## Equus caballus EEF1A1 (Elongation factor 1-alpha 1)

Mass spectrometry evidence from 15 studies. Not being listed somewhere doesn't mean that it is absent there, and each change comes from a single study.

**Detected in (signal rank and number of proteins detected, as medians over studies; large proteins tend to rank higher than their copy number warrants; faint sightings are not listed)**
conceptus	rank 7 of 730 (1 study)
endometrium	rank 15 of 2000 (1 study)
yolk sac fluid	rank 23 of 660 (1 study)
articular cartilage	rank 60 of 3000 (1 study)
common digital extensor tendon	rank 91 of 3800 (1 study)
superficial digital flexor tendon	rank 100 of 4600 (1 study)
deep digital flexor tendon	rank 100 of 3900 (1 study)
dental pulp	rank 72 of 880 (1 study)
uterine fluid	rank 54 of 360 (1 study)
synovial fluid	rank 75 of 670 (1 study)
right atrium	rank 240 of 3900 (2 studies, 200 to 290)
left ventricle	rank 270 of 3600 (2 studies, 180 to 350)
right ventricle	rank 300 of 4600 (1 study)
left atrium	rank 330 of 3100 (3 studies, 160 to 750)
seminal plasma	rank 150 of 550 (1 study)
blood serum	rank 70 of 110 (1 study)
myofibroblasts	rank 1300 of 3200 (1 study)

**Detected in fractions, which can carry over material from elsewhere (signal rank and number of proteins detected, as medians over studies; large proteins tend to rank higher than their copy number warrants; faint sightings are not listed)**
superficial digital flexor tendon, fascicles	rank 21 of 230 (1 study)
superficial digital flexor tendon, interfascicular matrix	rank 35 of 370 (1 study)
uterine fluid, extracellular vesicles	rank 120 of 950 (1 study)
myofibroblasts, culture medium	rank 100 of 610 (1 study)
endometrial mesenchymal stem cells, culture medium	rank 65 of 230 (1 study)
co-culture, culture medium	rank 130 of 600 (1 study)

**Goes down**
laser-captured tendon fascicles from the superficial digital flexor tendon of horses; 1-2 years vs 3-6 months: 6.8x (n=4)